Talin rod domain-containing protein 1 (Tlnrd1) in Mus musculus

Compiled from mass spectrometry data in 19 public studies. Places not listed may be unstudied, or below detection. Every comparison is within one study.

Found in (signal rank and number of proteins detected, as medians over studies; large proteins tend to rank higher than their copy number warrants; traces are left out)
- subcutaneous adipose tissue	rank 2600 of 8700 (1 study)
- primary neurons	rank 3000 of 9200 (1 study)
- visceral adipose tissue	rank 3100 of 8700 (1 study)
- brown adipose tissue	rank 3500 of 7900 (1 study)
- glomerulus	rank 3500 of 6300 (1 study)
- striatum	rank 4000 of 6500 (3 studies, 1300 to 4100)
- liver sinusoidal endothelial cells	rank 4000 of 6500 (1 study)
- cortex	rank 4600 of 6700 (1 study)
- pancreas	rank 5100 of 7900 (1 study)
- cerebral cortex	rank 5200 of 7600 (2 studies, 4600 to 5900)
- brain	rank 5900 of 9400 (3 studies, 3900 to 6500)
- thalamus	rank 5900 of 8800 (1 study)

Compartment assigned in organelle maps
- plasma membrane	E14TG2a cells

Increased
- quiescent primary lung fibroblasts from mice, grown to confluence in culture | 450 mOsm/l medium vs 350 mOsm/l control, both at 37 °C | 1.3x (n=2)

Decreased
- splenic follicular B cells from mice, sorted and activated in culture with anti-IgM and IL-4 for 24 h | Myc knockout vs control | quantified only in Control (n=3)

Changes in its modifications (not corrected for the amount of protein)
- S15 phosphorylation (Q9ERE8): mouse 3T3-L1 adipocytes differentiated in culture | insulin (100 nM, 10 min) vs no insulin, in control cells | quantified only in control insulin (n=6)
- S15 phosphorylation (Q9ERE8): mouse 3T3-L1 adipocytes differentiated in culture | insulin (100 nM, 10 min) vs no insulin, in MPQ-treated cells | 4.9x higher (n=4)
- S15 phosphorylation (Q9ERE8): mouse 3T3-L1 adipocytes differentiated in culture | antimycin A vs untreated, both insulin-stimulated | 2.5x lower (n=4)
- T10 phosphorylation (Q9ERE8): mouse 3T3-L1 adipocytes differentiated in culture | insulin (100 nM, 10 min) vs no insulin, in control cells | quantified only in control insulin (n=6)
- T10 phosphorylation (Q9ERE8): mouse 3T3-L1 adipocytes differentiated in culture | insulin (100 nM, 10 min) vs no insulin, in MPQ-treated cells | quantified only in MPQ insulin (n=4)
- T10 phosphorylation (Q9ERE8): mouse 3T3-L1 adipocytes differentiated in culture | antimycin A vs untreated, both insulin-stimulated | 2.7x lower (n=4)